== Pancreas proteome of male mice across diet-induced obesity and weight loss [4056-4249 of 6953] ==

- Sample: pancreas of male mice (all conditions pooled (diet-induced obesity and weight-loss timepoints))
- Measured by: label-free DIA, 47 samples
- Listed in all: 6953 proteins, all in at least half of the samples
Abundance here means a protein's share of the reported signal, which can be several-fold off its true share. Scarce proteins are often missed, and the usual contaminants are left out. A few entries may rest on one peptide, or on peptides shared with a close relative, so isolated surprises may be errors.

Sorting nexin-4 (Snx4) [Q91YJ2]: 9.2 ppm; Glycosyltransferase 8 domain-containing protein 1 (Glt8d1) [Q6NSU3]: 9.2 ppm; Exosome complex component RRP41 (Exosc4) [Q921I9]: 9.2 ppm; Beta-1,3-galactosyltransferase 6 (B3galt6) [Q91Z92]: 9.2 ppm; R3H and coiled-coil domain-containing protein 1 (R3hcc1) [Q8BSI6]: 9.2 ppm; Armadillo repeat-containing protein 8 (Armc8) [Q9DBR3]: 9.1 ppm; Tubulin-specific chaperone C (Tbcc) [Q8VCN9]: 9.1 ppm; DNA damage-regulated autophagy modulator protein 2 (Dram2) [Q9CR48]: 9.1 ppm; WD repeat-containing protein 13 (Wdr13) [Q91V09]: 9.1 ppm; 4-hydroxyphenylpyruvate dioxygenase (Hpd) [P49429]: 9.1 ppm; Eukaryotic translation initiation factor 4E-binding protein 1 (Eif4ebp1) [Q60876]: 9.1 ppm; L-seryl-tRNA(Sec) kinase (Pstk) [Q8BP74]: 9.1 ppm; Protein YIPF2 (Yipf2) [Q99LP8]: 9.1 ppm; Nuclear inhibitor of protein phosphatase 1 (Ppp1r8) [Q8R3G1]: 9.1 ppm; PALM2-AKAP2 fusion protein (Pakap) [O54931]: 9.1 ppm; Ribonucleoside-diphosphate reductase large subunit (Rrm1) [P07742]: 9.1 ppm; EEF1A lysine methyltransferase 1 (Eef1akmt1) [Q9CY45]: 9.1 ppm; THO complex subunit 6 homolog (Thoc6) [Q5U4D9]: 9.1 ppm; Syntaxin-binding protein 1 (Stxbp1) [O08599]: 9.1 ppm; Large ribosomal subunit protein uL16m (Mrpl16) [Q99N93]: 9 ppm; Erbin (Erbin) [Q80TH2]: 9 ppm; Kinesin-associated protein 3 (Kifap3) [P70188]: 9 ppm; Protocadherin alpha-4 (Pcdha4) [O88689]: 9 ppm.
Nucleolar pre-ribosomal-associated protein 1 (Urb1) [Q571H0]: 9 ppm; DnaJ homolog subfamily C member 5 (Dnajc5) [P60904]: 9 ppm; E3 ubiquitin-protein ligase TRIM23 (Trim23) [Q8BGX0]: 9 ppm; Large ribosomal subunit protein mL43 (Mrpl43) [Q99N89]: 9 ppm; GRIP and coiled-coil domain-containing protein 1 (Gcc1) [Q9D4H2]: 9 ppm; Elongation factor Ts, mitochondrial (Tsfm) [Q9CZR8]: 9 ppm; Phospholipid transfer protein C2CD2L (C2cd2l) [Q80X80]: 9 ppm; Transmembrane protein 186 (Tmem186) [Q9CR76]: 9 ppm; Small VCP/p97-interacting protein (Svip) [Q3UZP4]: 9 ppm; Major facilitator superfamily domain-containing protein 6 (Mfsd6) [Q8CBH5]: 9 ppm; EKC/KEOPS complex subunit Lage3 (Lage3) [Q9CR70]: 9 ppm; Small ribosomal subunit protein uS17m (Mrps17) [Q9CQE3]: 9 ppm; Prostasin (Prss8) [Q9ESD1]: 9 ppm; Serine/threonine-protein phosphatase with EF-hands 2 (Ppef2) [O35385]: 9 ppm; Proton-transporting V-type ATPase complex assembly regulator TMEM9 (Tmem9) [Q9CR23]: 9 ppm; Echinoderm microtubule-associated protein-like 3 (Eml3) [Q8VC03]: 9 ppm; Zinc-alpha-2-glycoprotein (Azgp1) [Q64726]: 9 ppm; pre-mRNA 3' end processing protein WDR33 (Wdr33) [Q8K4P0]: 9 ppm; Ig kappa chain V-V region L6 (P01638): 8.9 ppm; SURP and G-patch domain-containing protein 1 (Sugp1) [Q8CH02]: 8.9 ppm; Dyslexia-associated protein KIAA0319-like protein (Kiaa0319l) [Q8K135]: 8.9 ppm; Arf-GAP with SH3 domain, ANK repeat and PH domain-containing protein 1 (Asap1) [Q9QWY8]: 8.9 ppm; Autoimmune regulator (Aire) [Q9Z0E3]: 8.9 ppm.
WD repeat-containing protein 35 (Wdr35) [Q8BND3]: 8.9 ppm; RNA polymerase II-associated factor 1 homolog (Paf1) [Q8K2T8]: 8.9 ppm; Sedoheptulokinase (Shpk) [Q9D5J6]: 8.9 ppm; Rhophilin-2 (Rhpn2) [Q8BWR8]: 8.9 ppm; CD99 antigen-like protein 2 (Cd99l2) [Q8BIF0]: 8.9 ppm; Ankyrin repeat and SAM domain-containing protein 1A (Anks1a) [P59672]: 8.9 ppm; Large ribosomal subunit protein mL49 (Mrpl49) [Q9CQ40]: 8.9 ppm; Upstream-binding protein 1 (Ubp1) [Q811S7]: 8.9 ppm; Sialin (Slc17a5) [Q8BN82]: 8.9 ppm; Macoilin (Maco1) [Q7TQE6]: 8.9 ppm; U3 small nucleolar RNA-associated protein 18 homolog (Utp18) [Q5SSI6]: 8.9 ppm; Protein EFR3 homolog A (Efr3a) [Q8BG67]: 8.9 ppm; Interferon-inducible double-stranded RNA-dependent protein kinase activator A (Prkra) [Q9WTX2]: 8.9 ppm; Tyrosine-protein kinase BAZ1B (Baz1b) [Q9Z277]: 8.9 ppm; Very long chain fatty acid elongase 5 (Elovl5) [Q8BHI7]: 8.9 ppm; E3 ubiquitin-protein ligase makorin-1 (Mkrn1) [Q9QXP6]: 8.9 ppm; Geranylgeranyl transferase type-1 subunit beta (Pggt1b) [Q8BUY9]: 8.9 ppm; Calmodulin regulator protein PCP4 (Pcp4) [P63054]: 8.9 ppm; Tyrosine-protein kinase FRK (Frk) [Q922K9]: 8.9 ppm; Ubiquitin-conjugating enzyme E2 E2 (Ube2e2) [Q91W82]: 8.9 ppm; Fermitin family homolog 3 (Fermt3) [Q8K1B8]: 8.9 ppm; Homeobox protein Hox-C6 (Hoxc6) [P10629]: 8.9 ppm; Retinol-binding protein 1 (Rbp1) [Q00915]: 8.8 ppm.
Oxysterol-binding protein-related protein 11 (Osbpl11) [Q8CI95]: 8.8 ppm; Nucleoporin Nup37 (Nup37) [Q9CWU9]: 8.8 ppm; RNA binding motif protein, X-linked-like-1 (Rbmxl1) [Q91VM5]: 8.8 ppm; Tapasin (Tapbp) [Q9R233]: 8.8 ppm; Cytosolic iron-sulfur assembly component 2A (Ciao2a) [Q9DCL2]: 8.8 ppm; Protein SDA1 homolog (Sdad1) [Q80UZ2]: 8.8 ppm; Transmembrane protein 184A (Tmem184a) [Q3UFJ6]: 8.8 ppm; N-alpha-acetyltransferase 11 (Naa11) [Q3UX61]: 8.8 ppm; Integrator complex subunit 13 (IntS13) [Q8QZV7]: 8.8 ppm; 3 beta-hydroxysteroid dehydrogenase type 7 (Hsd3b7) [Q9EQC1]: 8.8 ppm; Ras-related protein Rab-11A (Rab11a) [P62492]: 8.8 ppm; Segment polarity protein dishevelled homolog DVL-3 (Dvl3) [Q61062]: 8.8 ppm; Evolutionarily conserved signaling intermediate in Toll pathway, mitochondrial (Ecsit) [Q9QZH6]: 8.8 ppm; Bone marrow proteoglycan (Prg2) [Q61878]: 8.8 ppm; PX domain-containing protein kinase-like protein (Pxk) [Q8BX57]: 8.8 ppm; Ectonucleotide pyrophosphatase/phosphodiesterase family member 5 (Enpp5) [Q9EQG7]: 8.8 ppm; UPF0729 protein C18orf32 homolog (Q91WE4): 8.8 ppm; NAD(P)H dehydrogenase [quinone] 1 (Nqo1) [Q64669]: 8.8 ppm; Ectonucleoside triphosphate diphosphohydrolase 7 (Entpd7) [Q3TCT4]: 8.8 ppm; NAD-capped RNA hydrolase NUDT12 (Nudt12) [Q9DCN1]: 8.8 ppm; Xaa-Arg dipeptidase (Pm20d2) [A3KG59]: 8.8 ppm; Zinc finger protein 638 (Znf638) [Q61464]: 8.8 ppm; Alpha-endosulfine (Ensa) [P60840]: 8.8 ppm.
Protein-glucosylgalactosylhydroxylysine glucosidase (Pgghg) [Q8BP56]: 8.8 ppm; Serine/threonine-protein kinase TAO1 (Taok1) [Q5F2E8]: 8.7 ppm; Choline transporter-like protein 1 (Slc44a1) [Q6X893]: 8.7 ppm; Pre-mRNA-splicing factor CWC22 homolog (Cwc22) [Q8C5N3]: 8.7 ppm; Ubiquitin carboxyl-terminal hydrolase 19 (Usp19) [Q3UJD6]: 8.7 ppm; Small ribosomal subunit protein mS29 (Dap3) [Q9ER88]: 8.7 ppm; Very-long-chain (3R)-3-hydroxyacyl-CoA dehydratase 2 (Hacd2) [Q9D3B1]: 8.7 ppm; Protein LTV1 homolog (Ltv1) [Q6NSQ7]: 8.7 ppm; H-2 class II histocompatibility antigen gamma chain (Cd74) [P04441]: 8.7 ppm; Probable ATP-dependent RNA helicase DDX20 (Ddx20) [Q9JJY4]: 8.7 ppm; Thiamine-triphosphatase (Thtpa) [Q8JZL3]: 8.7 ppm; Polycomb protein Suz12 (Suz12) [Q80U70]: 8.7 ppm; Quinone oxidoreductase-like protein 1 (Cryzl1) [Q921W4]: 8.7 ppm; LIM and cysteine-rich domains protein 1 (Lmcd1) [Q8VEE1]: 8.7 ppm; Serine/threonine-protein phosphatase 6 regulatory ankyrin repeat subunit A (Ankrd28) [Q505D1]: 8.7 ppm; AKT-interacting protein (Aktip) [Q64362]: 8.7 ppm; N6-Methyl-AMP deaminase (Mapda) [Q80SY6]: 8.7 ppm; Protein GPR107 (Gpr107) [Q8BUV8]: 8.7 ppm; FYVE and coiled-coil domain-containing protein 1 (Fyco1) [Q8VDC1]: 8.7 ppm; Ras-related protein Rab-8B (Rab8b) [P61028]: 8.7 ppm; AN1-type zinc finger protein 6 (Zfand6) [Q9DCH6]: 8.6 ppm; Synaptotagmin-like protein 5 (Sytl5) [Q80T23]: 8.6 ppm; Myosin-14 (Myh14) [Q6URW6]: 8.6 ppm.
Large ribosomal subunit protein bL9m (Mrpl9) [Q99N94]: 8.6 ppm; N-terminal Xaa-Pro-Lys N-methyltransferase 1 (Ntmt1) [Q8R2U4]: 8.6 ppm; Major urinary protein 3 (Mup3) [P04939]: 8.6 ppm; Stromal membrane-associated protein 1 (Smap1) [Q91VZ6]: 8.6 ppm; UDP-glucuronosyltransferase 1A6 (Ugt1a6) [Q64435]: 8.6 ppm; F-box only protein 7 (Fbxo7) [Q3U7U3]: 8.6 ppm; Inter-alpha-trypsin inhibitor heavy chain H2 (Itih2) [Q61703]: 8.6 ppm; Nuclear cap-binding protein subunit 2 (Ncbp2) [Q9CQ49]: 8.6 ppm; Ribosome biogenesis protein BRX1 homolog (Brix1) [Q9DCA5]: 8.6 ppm; ERI1 exoribonuclease 3 (Eri3) [Q8C460]: 8.6 ppm; Tubulin gamma-1 chain (Tubg1) [P83887]: 8.6 ppm; Vam6/Vps39-like protein (Vps39) [Q8R5L3]: 8.6 ppm; Galectin-related protein (Lgalsl) [Q8VED9]: 8.6 ppm; Serine protease inhibitor A3N (Serpina3n) [Q91WP6]: 8.6 ppm; Uracil phosphoribosyltransferase homolog (Uprt) [B1AVZ0]: 8.6 ppm; Nuclear pore membrane glycoprotein 210 (Nup210) [Q9QY81]: 8.6 ppm; Glycerol-3-phosphate acyltransferase 1, mitochondrial (Gpam) [Q61586]: 8.6 ppm; Asparaginyl-tRNA synthetase (Nars2) [Q8BGV0]: 8.6 ppm; Ephrin-B1 (Efnb1) [P52795]: 8.6 ppm; CDP-diacylglycerol--glycerol-3-phosphate 3-phosphatidyltransferase, mitochondrial (Pgs1) [Q8BHF7]: 8.6 ppm; Ubiquitin-conjugating enzyme E2 A (Ube2a) [Q9Z255]: 8.5 ppm; 5'-AMP-activated protein kinase subunit beta-1 (Prkab1) [Q9R078]: 8.5 ppm; Nucleoredoxin (Nxn) [P97346]: 8.5 ppm.
RNA polymerase II-associated protein 3 (Rpap3) [Q9D706]: 8.5 ppm; Dual specificity mitogen-activated protein kinase kinase 3 (Map2k3) [O09110]: 8.5 ppm; Syntaxin-17 (Stx17) [Q9D0I4]: 8.5 ppm; Sclerostin domain-containing protein 1 (Sostdc1) [Q9CQN4]: 8.5 ppm; A-kinase anchor protein 8 (Akap8) [Q9DBR0]: 8.5 ppm; Cytosolic carboxypeptidase 1 (Agtpbp1) [Q641K1]: 8.5 ppm; E3 ubiquitin-protein ligase UBR3 (Ubr3) [Q5U430]: 8.5 ppm; E3 ubiquitin-protein ligase PPP1R11 (Ppp1r11) [Q8K1L5]: 8.5 ppm; Stomatin (Stom) [P54116]: 8.5 ppm; Torsin-1A (Tor1a) [Q9ER39]: 8.5 ppm; Cytohesin-2 (Cyth2) [P63034]: 8.5 ppm; RNA-binding protein 12 (Rbm12) [Q8R4X3]: 8.5 ppm; E3 ubiquitin-protein ligase BRE1B (Rnf40) [Q3U319]: 8.5 ppm; Myomegalin (Pde4dip) [Q80YT7]: 8.4 ppm; Pancreas/duodenum homeobox protein 1 (Pdx1) [P52946]: 8.4 ppm; Secretagogin (Scgn) [Q91WD9]: 8.4 ppm; Serine/threonine-protein phosphatase 4 regulatory subunit 3A (Ppp4r3a) [Q6P2K6]: 8.4 ppm; Bifunctional heparan sulfate N-deacetylase/N-sulfotransferase 1 (Ndst1) [Q3UHN9]: 8.4 ppm; Endothelial cell-selective adhesion molecule (Esam) [Q925F2]: 8.4 ppm; Dynein axonemal assembly factor 10 (Dnaaf10) [Q8BGF3]: 8.4 ppm; Glucosamine-6-phosphate deaminase 2 (Gnpda2) [Q9CRC9]: 8.4 ppm; Cyclin-dependent kinase 17 (Cdk17) [Q8K0D0]: 8.4 ppm; ATP synthase subunit s, mitochondrial (Dmac2l) [Q9CRA7]: 8.4 ppm.
Ornithine transcarbamylase, mitochondrial (Otc) [P11725]: 8.4 ppm; EKC/KEOPS complex subunit Tp53rkb (Tp53rkb) [Q99PW4]: 8.4 ppm; Proteasome subunit beta type-9 (Psmb9) [P28076]: 8.4 ppm; Double-stranded RNA-binding protein Staufen homolog 2 (Stau2) [Q8CJ67]: 8.4 ppm; 3'-5' RNA helicase YTHDC2 (Ythdc2) [B2RR83]: 8.4 ppm; Protein FAM234B (Fam234b) [Q8BYI8]: 8.4 ppm; Copper homeostasis protein cutC homolog (Cutc) [Q9D8X1]: 8.4 ppm; Ribonuclease P protein subunit p30 (Rpp30) [O88796]: 8.4 ppm; Ubiquinol-cytochrome c reductase complex assembly factor 2 (Uqcc2) [Q9CQY6]: 8.4 ppm; SEC14-like protein 2 (Sec14l2) [Q99J08]: 8.4 ppm; MICAL-like protein 1 (Micall1) [Q8BGT6]: 8.4 ppm; CD209 antigen-like protein B (Cd209b) [Q8CJ91]: 8.3 ppm; Large ribosomal subunit protein bL32m (Mrpl32) [Q9DCI9]: 8.3 ppm; Serine/threonine-protein phosphatase 4 regulatory subunit 2 (Ppp4r2) [Q0VGB7]: 8.3 ppm; Spectrin beta chain, erythrocytic (Sptb) [P15508]: 8.3 ppm; Uncharacterized protein FAM241A (Fam241a) [Q9CZL2]: 8.3 ppm; DnaJ homolog subfamily B member 2 (Dnajb2) [Q9QYI5]: 8.3 ppm; Tripartite motif-containing protein 16 (Trim16) [Q99PP9]: 8.3 ppm; Calponin-2 (Cnn2) [Q08093]: 8.3 ppm; Suppressor of tumorigenicity 14 protein homolog (St14) [P56677]: 8.3 ppm; Serine/threonine-protein kinase PAK 4 (Pak4) [Q8BTW9]: 8.3 ppm; CLIP-associating protein 2 (Clasp2) [Q8BRT1]: 8.3 ppm; Small ribosomal subunit protein uS3m (Mrps24) [Q9CQV5]: 8.3 ppm.
Metalloreductase STEAP3 (Steap3) [Q8CI59]: 8.3 ppm; Vacuolar ATPase assembly protein VMA12 (Vma12) [Q5SYH2]: 8.3 ppm; G-protein coupled receptor-associated protein LMBRD2 (Lmbrd2) [Q8C561]: 8.3 ppm; Ribosomal RNA processing protein 1 homolog A (Rrp1) [P56183]: 8.3 ppm; Methionine--tRNA ligase, mitochondrial (Mars2) [Q499X9]: 8.3 ppm; Cytosolic Fe-S cluster assembly factor NUBP1 (Nubp1) [Q9R060]: 8.3 ppm; Neuronal membrane glycoprotein M6-a (Gpm6a) [P35802]: 8.3 ppm; Phosphatidylinositol-3-phosphate phosphatase MTMR1 (Mtmr1) [Q9Z2C4]: 8.3 ppm; Phosphatidylinositol-3,5-bisphosphate 3-phosphatase MTMR6 (Mtmr6) [Q8VE11]: 8.2 ppm; Non-receptor tyrosine-protein kinase TYK2 (Tyk2) [Q9R117]: 8.2 ppm.